**WD_REPEATS_REGION domain-containing protein (CELE_K05C4.5) in Caenorhabditis elegans**

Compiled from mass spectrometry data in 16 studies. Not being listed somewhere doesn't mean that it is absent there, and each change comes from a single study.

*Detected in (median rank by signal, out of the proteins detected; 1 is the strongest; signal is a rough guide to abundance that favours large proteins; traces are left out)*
* gonad — no. 780 of 2500 (1 study)
* whole animal — no. 2100 of 5000 (3 studies, 2000 to 3000)
* young adult — no. 2200 of 5200 (2 studies, 2100 to 2200)
* whole body — no. 2200 of 5100 (4 studies, 1600 to 3100)
* larva — no. 2100 of 3300 (1 study)
* whole organism — no. 2700 of 4800 (4 studies, 1900 to 3200)

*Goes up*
* whole daf-2(e1370) mutant Caenorhabditis elegans larvae | L3 larvae (exiting dauer) vs dauer larvae | 7.3× (n=3)
* whole adult Caenorhabditis elegans worms fed E. coli HT115 | ncl-1 RNAi vs control RNAi at adult day 2 | 1.8× (n=5)
* whole adult Caenorhabditis elegans worms fed E. coli HT115 | ncl-1 RNAi vs control RNAi at adult day 6 | 2.6× (n=5)
* whole adult Caenorhabditis elegans worms fed E. coli HT115 | ncl-1 RNAi vs control RNAi at adult day 12 | 2.5× (n=5)

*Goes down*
* insoluble fraction of lysate from non-synchronized hsp-17 deletion Caenorhabditis elegans heated at 37 °C | added Sip1 vs no added chaperone | 1.7× (n=4)
* whole adult Caenorhabditis elegans worms fed E. coli HT115 | adult day 12 vs adult day 2, both control RNAi | 1.9× (n=5)

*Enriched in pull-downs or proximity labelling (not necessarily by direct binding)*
* antiserum co-immunoprecipitations from lysate of mixed-stage Caenorhabditis elegans worms | Sip1 pull-down vs pre-immune serum control, at 20 °C | 2.2× (n=3)
* antiserum co-immunoprecipitations from lysate of mixed-stage Caenorhabditis elegans worms | Hsp16.2 pull-down vs pre-immune serum control, at 20 °C | 2.3× (n=3)

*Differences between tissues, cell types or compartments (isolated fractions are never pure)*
* Caenorhabditis elegans | gonad vs intestine, single-worm tissue | 28× higher (n=6)
* Caenorhabditis elegans | gonad vs intestine, tissue pooled from five worms | 3.7× higher (n=4)